# TNXB – Tenascin XB in Equus caballus

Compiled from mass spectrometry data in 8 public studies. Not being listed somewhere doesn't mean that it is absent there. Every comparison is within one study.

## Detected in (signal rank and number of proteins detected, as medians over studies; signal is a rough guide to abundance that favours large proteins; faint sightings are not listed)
- common digital extensor tendon; rank 100 of 3800 (1 study)
- deep digital flexor tendon; rank 110 of 3900 (1 study)
- superficial digital flexor tendon; rank 220 of 4600 (1 study)
- articular cartilage; rank 380 of 3000 (1 study)
- right ventricle; rank 480 of 4600 (1 study)
- right atrium; rank 680 of 3900 (2 studies, 580 to 790)
- left ventricle; rank 840 of 3600 (2 studies, 660 to 1000)
- left atrium; rank 890 of 3100 (3 studies, 570 to 1000)
- endometrium; rank 1000 of 2000 (1 study)

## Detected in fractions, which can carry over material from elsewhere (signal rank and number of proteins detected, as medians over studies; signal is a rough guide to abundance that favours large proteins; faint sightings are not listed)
- blood plasma, depleted of abundant proteins; rank 88 of 930 (1 study)
- superficial digital flexor tendon, fascicles; rank 62 of 230 (1 study)

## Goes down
- 1-2 years vs 3-6 months — laser-captured tendon fascicles from the superficial digital flexor tendon of horses — quantified only in 3-6 months (n=4)

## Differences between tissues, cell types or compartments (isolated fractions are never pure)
- superficial digital flexor tendon vs common digital extensor tendon — Equus caballus — 2-fold lower (n=19)